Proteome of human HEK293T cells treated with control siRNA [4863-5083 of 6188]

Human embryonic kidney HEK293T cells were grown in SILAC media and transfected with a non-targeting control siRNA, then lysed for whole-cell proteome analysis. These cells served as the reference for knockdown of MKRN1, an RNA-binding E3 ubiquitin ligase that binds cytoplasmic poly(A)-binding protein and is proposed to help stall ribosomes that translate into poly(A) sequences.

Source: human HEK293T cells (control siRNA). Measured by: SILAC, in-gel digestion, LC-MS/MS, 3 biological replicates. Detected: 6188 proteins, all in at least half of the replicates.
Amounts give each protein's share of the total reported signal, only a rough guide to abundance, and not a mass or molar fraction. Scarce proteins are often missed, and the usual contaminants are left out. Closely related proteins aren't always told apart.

USP4 (Ubiquitin carboxyl-terminal hydrolase 4): 4.5 ppm; ELOVL1 (Very long chain fatty acid elongase 1): 4.5 ppm; SEPTIN10 (Septin-10): 4.5 ppm; COMMD6 (COMM domain-containing protein 6): 4.5 ppm; C1orf50 (Uncharacterized protein C1orf50): 4.5 ppm; KIF1C (Kinesin-like protein KIF1C): 4.5 ppm; DPY19L1 (Protein C-mannosyl-transferase DPY19L1): 4.5 ppm; NDUFS5 (NADH dehydrogenase [ubiquinone] iron-sulfur protein 5): 4.5 ppm, found in 2 of 3; EBAG9 (Receptor-binding cancer antigen expressed on SiSo cells): 4.5 ppm; ZBTB11 (Zinc finger and BTB domain-containing protein 11): 4.5 ppm; MYO9A (Unconventional myosin-IXa): 4.5 ppm; TPPP3 (Tubulin polymerization-promoting protein family member 3): 4.5 ppm; HDAC3 (Histone deacetylase 3): 4.5 ppm; KAT2A (Histone acetyltransferase KAT2A): 4.5 ppm; CCDC186 (Coiled-coil domain-containing protein 186): 4.5 ppm, found in 2 of 3.
MARK1 (Serine/threonine-protein kinase MARK1): 4.5 ppm, found in 2 of 3; GOLGA7 (Golgin subfamily A member 7): 4.5 ppm; ZNF787 (Zinc finger protein 787): 4.5 ppm; MAP3K21/MAP3K9 (Mitogen-activated protein kinase kinase kinase 21): 4.5 ppm; ANAPC10 (Anaphase-promoting complex subunit 10): 4.4 ppm; MLLT11 (Protein AF1q): 4.4 ppm; PHKA2 (Phosphorylase b kinase regulatory subunit alpha, liver isoform): 4.4 ppm; ESPL1 (Separin): 4.4 ppm; LARP6 (La-related protein 6): 4.4 ppm; CCDC85C (Coiled-coil domain-containing protein 85C): 4.4 ppm; GNAO1 (Guanine nucleotide-binding protein G(o) subunit alpha): 4.4 ppm; NOA1 (Nitric oxide-associated protein 1): 4.4 ppm; NEPRO (Nucleolus and neural progenitor protein): 4.4 ppm; ARHGEF16 (Rho guanine nucleotide exchange factor 16): 4.4 ppm; C15orf40 (UPF0235 protein C15orf40): 4.4 ppm, found in 2 of 3.
ACYP2 (Acylphosphatase-2): 4.4 ppm, found in 2 of 3; CXADR (Coxsackievirus and adenovirus receptor): 4.4 ppm; DAP (Death-associated protein 1): 4.4 ppm; MED6 (Mediator of RNA polymerase II transcription subunit 6): 4.4 ppm; BRAF (Serine/threonine-protein kinase B-raf): 4.4 ppm; EDEM3 (ER degradation-enhancing alpha-mannosidase-like protein 3): 4.4 ppm; UBE2A (Ubiquitin-conjugating enzyme E2 A): 4.4 ppm, found in 2 of 3; BAK1 (Bcl-2 homologous antagonist/killer): 4.4 ppm; TSC22D4 (TSC22 domain family protein 4): 4.4 ppm; TAF7 (Transcription initiation factor TFIID subunit 7): 4.4 ppm, found in 2 of 3; UGGT2 (UDP-glucose:glycoprotein glucosyltransferase 2): 4.4 ppm; TRPC5/TRPC4 (Short transient receptor potential channel 5): 4.4 ppm; LRRC20 (Leucine-rich repeat-containing protein 20): 4.4 ppm; TRADD (Tumor necrosis factor receptor type 1-associated DEATH domain protein): 4.3 ppm; ABHD16A (Phosphatidylserine lipase ABHD16A): 4.3 ppm.
GSTCD (Glutathione S-transferase C-terminal domain-containing protein): 4.3 ppm; CDYL (Chromodomain Y-like protein): 4.3 ppm; NDUFS6 (NADH dehydrogenase [ubiquinone] iron-sulfur protein 6, mitochondrial): 4.3 ppm; NAA38 (N-alpha-acetyltransferase 38, NatC auxiliary subunit): 4.3 ppm, found in 2 of 3; OXLD1 (Oxidoreductase-like domain-containing protein 1): 4.3 ppm, found in 2 of 3; RADX (RPA-related protein RADX): 4.3 ppm; TRIM27 (Zinc finger protein RFP): 4.3 ppm; DPH1 (2-(3-amino-3-carboxypropyl)histidine synthase subunit 1): 4.3 ppm, found in 2 of 3; MON1B (Vacuolar fusion protein MON1 homolog B): 4.3 ppm; RALBP1 (RalA-binding protein 1): 4.3 ppm; RAB31 (Ras-related protein Rab-31): 4.3 ppm; UCK1 (Uridine-cytidine kinase 1): 4.3 ppm; CRTC3 (CREB-regulated transcription coactivator 3): 4.3 ppm; TMEM87A (Transmembrane protein 87A): 4.3 ppm; MICOS13 (MICOS complex subunit MIC13): 4.3 ppm.
NLRX1 (NLR family member X1): 4.3 ppm; TRIM21 (E3 ubiquitin-protein ligase TRIM21): 4.3 ppm; NUDT4 (Diphosphoinositol polyphosphate phosphohydrolase 2): 4.3 ppm; AFTPH (Aftiphilin): 4.3 ppm; PHRF1 (PHD and RING finger domain-containing protein 1): 4.3 ppm; TARBP2 (RISC-loading complex subunit TARBP2): 4.3 ppm; SDC1 (Syndecan-1): 4.3 ppm; FPGT (Fucose-1-phosphate guanylyltransferase): 4.2 ppm; MFSD1 (Lysosomal dipeptide transporter MFSD1): 4.2 ppm; UTP23 (rRNA-processing protein UTP23 homolog): 4.2 ppm; NGDN (Neuroguidin): 4.2 ppm; IFT20 (Intraflagellar transport protein 20 homolog): 4.2 ppm; WWOX (WW domain-containing oxidoreductase): 4.2 ppm; BRSK2 (Serine/threonine-protein kinase BRSK2): 4.2 ppm; PTS (6-pyruvoyl tetrahydrobiopterin synthase): 4.2 ppm, found in 2 of 3.
MAN1A1 (Mannosyl-oligosaccharide 1,2-alpha-mannosidase IA): 4.2 ppm; ANGEL2 (Protein angel homolog 2): 4.2 ppm, found in 2 of 3; CNNM4 (Metal transporter CNNM4): 4.2 ppm; ALKBH4 (Alpha-ketoglutarate-dependent dioxygenase alkB homolog 4): 4.2 ppm; MANBAL (Protein MANBAL): 4.2 ppm; METTL26 (Methyltransferase-like 26): 4.2 ppm; UTP4 (U3 small nucleolar RNA-associated protein 4 homolog): 4.2 ppm; COX11 (Cytochrome c oxidase assembly protein COX11, mitochondrial): 4.2 ppm; CIZ1 (Cip1-interacting zinc finger protein): 4.2 ppm; PRMT9 (Protein arginine N-methyltransferase 9): 4.2 ppm; SGF29 (SAGA-associated factor 29): 4.2 ppm; STXBP5 (Syntaxin-binding protein 5): 4.2 ppm; PCDH9 (Protocadherin-9): 4.2 ppm; GRK6 (G protein-coupled receptor kinase 6): 4.2 ppm; CYB5R4 (Cytochrome b5 reductase 4): 4.2 ppm.
C19orf53 (Leydig cell tumor 10 kDa protein homolog): 4.1 ppm; GNAQ (Guanine nucleotide-binding protein G(q) subunit alpha): 4.1 ppm; ZDHHC13 (Palmitoyltransferase ZDHHC13): 4.1 ppm; IFT57 (Intraflagellar transport protein 57 homolog): 4.1 ppm; CRIP2 (Cysteine-rich protein 2): 4.1 ppm; DGKE (Diacylglycerol kinase epsilon): 4.1 ppm; TMEM115 (Transmembrane protein 115): 4.1 ppm; SLC35F2 (Solute carrier family 35 member F2): 4.1 ppm; SPG21 (Maspardin): 4.1 ppm; MLLT1 (Protein ENL): 4.1 ppm; TOR3A (Torsin-3A): 4.1 ppm; SPOUT1 (28S rRNA (uridine-N(3))-methyltransferase): 4.1 ppm; FAM177A1 (Protein FAM177A1): 4.1 ppm; SKA2 (Spindle and kinetochore-associated protein 2): 4.1 ppm; RAD17 (Cell cycle checkpoint protein RAD17): 4.1 ppm.
SLC30A5 (Proton-coupled zinc antiporter SLC30A5): 4.1 ppm; PPP1R14A (Protein phosphatase 1 regulatory subunit 14A): 4.1 ppm; KHDRBS3 (KH domain-containing, RNA-binding, signal transduction-associated protein 3): 4.1 ppm, found in 2 of 3; PIAS1 (E3 SUMO-protein ligase PIAS1): 4.1 ppm; SLIT2 (Slit homolog 2 protein): 4.1 ppm; KLRG2 (Killer cell lectin-like receptor subfamily G member 2): 4.1 ppm, found in 2 of 3; MTG1 (Mitochondrial ribosome-associated GTPase 1): 4.1 ppm; CBR4 (3-oxoacyl-[acyl-carrier-protein] reductase): 4.1 ppm; GTPBP2 (GTP-binding protein 2): 4.1 ppm; CD151 (CD151 antigen): 4.1 ppm; ZMYM1 (Zinc finger MYM-type protein 1): 4.1 ppm, found in 2 of 3; PRPF18 (Pre-mRNA-splicing factor 18): 4 ppm; CNOT8 (CCR4-NOT transcription complex subunit 8): 4 ppm; ACAD8 (Isobutyryl-CoA dehydrogenase, mitochondrial): 4 ppm; CDC42EP4 (Cdc42 effector protein 4): 4 ppm.
RAMAC (RNA guanine-N7 methyltransferase activating subunit): 4 ppm; CLCN3 (H(+)/Cl(-) exchange transporter 3): 4 ppm; POGLUT1 (Protein O-glucosyltransferase 1): 4 ppm; SZT2 (KICSTOR complex protein SZT2): 4 ppm; GEMIN6 (Gem-associated protein 6): 4 ppm, found in 2 of 3; ZCCHC17 (Zinc finger CCHC domain-containing protein 17): 4 ppm; RAB34 (Ras-related protein Rab-34): 4 ppm; MTM1 (Myotubularin): 4 ppm; GTF2H1 (General transcription factor IIH subunit 1): 4 ppm; RGPD8 (RANBP2-like and GRIP domain-containing protein 8): 4 ppm; BRD3 (Bromodomain-containing protein 3): 4 ppm; TUT1 (Speckle targeted PIP5K1A-regulated poly(A) polymerase): 4 ppm; SPATS2 (Spermatogenesis-associated serine-rich protein 2): 4 ppm; THAP12 (52 kDa repressor of the inhibitor of the protein kinase): 4 ppm; COX20 (Cytochrome c oxidase assembly protein COX20, mitochondrial): 4 ppm, found in 2 of 3.
UTP18 (U3 small nucleolar RNA-associated protein 18 homolog): 4 ppm; HOXA5 (Homeobox protein Hox-A5): 4 ppm; MARF1 (Meiosis regulator and mRNA stability factor 1): 4 ppm; NDUFB6 (NADH dehydrogenase [ubiquinone] 1 beta subcomplex subunit 6): 4 ppm; MADD (MAP kinase-activating death domain protein): 3.9 ppm; DDX31 (ATP-dependent DNA helicase DDX31): 3.9 ppm; RC3H1 (Roquin-1): 3.9 ppm; DCAF5 (DDB1- and CUL4-associated factor 5): 3.9 ppm; VKORC1 (Vitamin K epoxide reductase complex subunit 1): 3.9 ppm; PWP2 (Periodic tryptophan protein 2 homolog): 3.9 ppm; ANKRD54 (Ankyrin repeat domain-containing protein 54): 3.9 ppm; AFG2B (ATPase family gene 2 protein homolog B): 3.9 ppm; FAM168A (Protein FAM168A): 3.9 ppm; OBI1 (ORC ubiquitin ligase 1): 3.9 ppm; RPL7L1 (Ribosomal protein uL30-like): 3.9 ppm.
TSEN2 (tRNA-splicing endonuclease subunit Sen2): 3.9 ppm; TUBA1C (Tubulin alpha-1C chain): 3.9 ppm; MT-ND1 (NADH-ubiquinone oxidoreductase chain 1): 3.9 ppm; COL12A1 (Collagen alpha-1(XII) chain): 3.9 ppm; VAV3 (Guanine nucleotide exchange factor VAV3): 3.9 ppm, found in 2 of 3; PHLDB1 (Pleckstrin homology-like domain family B member 1): 3.9 ppm; TADA2B (Transcriptional adapter 2-beta): 3.9 ppm; WDR59 (GATOR2 complex protein WDR59): 3.9 ppm; LCMT2 (tRNA wybutosine-synthesizing protein 4): 3.9 ppm; CTU1 (Cytoplasmic tRNA 2-thiolation protein 1): 3.9 ppm; MRPL54 (Large ribosomal subunit protein mL54): 3.9 ppm; NDFIP2 (NEDD4 family-interacting protein 2): 3.9 ppm; IQSEC1/IQSEC2 (IQ motif and SEC7 domain-containing protein 1): 3.9 ppm; DCAF16 (DDB1- and CUL4-associated factor 16): 3.8 ppm; PRKG1 (cGMP-dependent protein kinase 1): 3.8 ppm.
MTERF3 (Transcription termination factor 3, mitochondrial): 3.8 ppm; SUPT7L (STAGA complex 65 subunit gamma): 3.8 ppm; AP4E1 (AP-4 complex subunit epsilon-1): 3.8 ppm; HSPB8 (Heat shock protein beta-8): 3.8 ppm; NCOA1 (Nuclear receptor coactivator 1): 3.8 ppm; MTMR3 (Phosphatidylinositol-3,5-bisphosphate 3-phosphatase MTMR3): 3.8 ppm; RNF5 (E3 ubiquitin-protein ligase RNF5): 3.8 ppm, found in 2 of 3; SCYL3 (Protein-associating with the carboxyl-terminal domain of ezrin): 3.8 ppm; GLYR1 (Cytokine-like nuclear factor N-PAC): 3.8 ppm; POP5 (Ribonuclease P/MRP protein subunit POP5): 3.8 ppm; FHIP1B (FHF complex subunit HOOK-interacting protein 1B): 3.8 ppm; CKS2 (Cyclin-dependent kinases regulatory subunit 2): 3.8 ppm, found in 2 of 3; FUOM (Fucose mutarotase): 3.8 ppm; RBM12B (RNA-binding protein 12B): 3.8 ppm; KIF3B (Kinesin-like protein KIF3B): 3.8 ppm.
GEMIN8 (Gem-associated protein 8): 3.8 ppm; LRP4 (Low-density lipoprotein receptor-related protein 4): 3.8 ppm; H2AZ2/H2AZ1 (Histone H2A.V): 3.8 ppm, found in 2 of 3; RAB28 (Ras-related protein Rab-28): 3.8 ppm; RAB43 (Ras-related protein Rab-43): 3.8 ppm; SVIP (Small VCP/p97-interacting protein): 3.8 ppm, found in 2 of 3; CPNE2 (Copine-2): 3.8 ppm; CXorf38 (Uncharacterized protein CXorf38): 3.8 ppm; TRIM26 (Tripartite motif-containing protein 26): 3.8 ppm; WASHC2C (WASH complex subunit 2C): 3.7 ppm; WDR75 (WD repeat-containing protein 75): 3.7 ppm; RXRB (Retinoic acid receptor RXR-beta): 3.7 ppm; LDHC (L-lactate dehydrogenase C chain): 3.7 ppm; TMT1A (Thiol S-methyltransferase TMT1A): 3.7 ppm; NEK1 (Serine/threonine-protein kinase Nek1): 3.7 ppm.
LAMB2 (Laminin subunit beta-2): 3.7 ppm; RBM15B (Putative RNA-binding protein 15B): 3.7 ppm; STAT6 (Signal transducer and activator of transcription 6): 3.7 ppm; ARMC9 (LisH domain-containing protein ARMC9): 3.7 ppm; GCHFR (GTP cyclohydrolase 1 feedback regulatory protein): 3.7 ppm; MOB3A/MOB3B (MOB kinase activator 3A): 3.7 ppm; MRGBP (MRG/MORF4L-binding protein): 3.7 ppm; RNASET2 (Ribonuclease T2): 3.7 ppm; SEC11C (Signal peptidase complex catalytic subunit SEC11C): 3.7 ppm; LENG9 (Leukocyte receptor cluster member 9): 3.7 ppm, found in 2 of 3; MAST3 (Microtubule-associated serine/threonine-protein kinase 3): 3.6 ppm; NFIC (Nuclear factor 1 C-type): 3.6 ppm; TLE5 (TLE family member 5): 3.6 ppm; KNOP1 (Lysine-rich nucleolar protein 1): 3.6 ppm; SMIM11 (Small integral membrane protein 11): 3.6 ppm.
MICU2 (Calcium uptake protein 2, mitochondrial): 3.6 ppm, found in 2 of 3; ABR (Active breakpoint cluster region-related protein): 3.6 ppm; ATG101 (Autophagy-related protein 101): 3.6 ppm; WRAP53 (Telomerase Cajal body protein 1): 3.6 ppm; EPB41L5 (Band 4.1-like protein 5): 3.6 ppm; SLC37A4 (Glucose-6-phosphate exchanger SLC37A4): 3.6 ppm; PLCL1 (Inactive phospholipase C-like protein 1): 3.6 ppm; RTKN (Rhotekin): 3.6 ppm; PAPOLG (Poly(A) polymerase gamma): 3.6 ppm; SPAST (Spastin): 3.6 ppm; RAB22A (Ras-related protein Rab-22A): 3.6 ppm.